PPP1R9B Protein phosphatase 1 regulatory subunit 9B in Macaca mulatta [F7G993]

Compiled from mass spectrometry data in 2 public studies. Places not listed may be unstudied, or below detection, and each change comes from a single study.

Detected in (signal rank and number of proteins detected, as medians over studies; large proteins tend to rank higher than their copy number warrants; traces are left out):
- hippocampus  rank 1200 of 5800 (1 study)
- frontal pole  rank 1300 of 6000 (1 study)
- supramarginal gyrus  rank 1400 of 6200 (1 study)
- superior temporal gyrus  rank 1600 of 6000 (1 study)
- hypothalamus  rank 2300 of 6100 (1 study)
- lung  rank 3100 of 6200 (1 study)
- ovary  rank 2700 of 4400 (1 study)
- spleen  rank 3500 of 6400 (1 study)
- thymus  rank 3600 of 6800 (1 study)
- aortic arch  rank 3000 of 4800 (1 study)
- adrenal gland  rank 4000 of 7100 (1 study)
- uterus  rank 3400 of 4800 (1 study)
- cecum  rank 4100 of 6500 (1 study)

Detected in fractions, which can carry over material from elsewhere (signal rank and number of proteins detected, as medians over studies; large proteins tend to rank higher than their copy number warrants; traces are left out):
- prefrontal cortex, heat-stable fraction  rank 120 of 1200 (1 study)